I79_011666 14-3-3 protein beta/alpha, Cricetulus griseus

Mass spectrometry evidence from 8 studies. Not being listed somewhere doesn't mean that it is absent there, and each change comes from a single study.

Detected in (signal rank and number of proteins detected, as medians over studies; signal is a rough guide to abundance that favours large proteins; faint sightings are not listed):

* CHO-K1GS cells — rank 400 of 4700 (1 study)
* CHO-K1 cells — rank 350 of 3700 (4 studies, 180 to 580)
* CHO cells — rank 440 of 1100 (1 study)
* V79 cells — rank 730 of 2200 (1 study)

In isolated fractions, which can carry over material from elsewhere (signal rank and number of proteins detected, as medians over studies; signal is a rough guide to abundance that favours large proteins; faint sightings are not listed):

* CHO cells, culture medium — rank 320 of 1400 (1 study)
* CHO cells, subcellular fractions pooled — rank 590 of 4600 (1 study)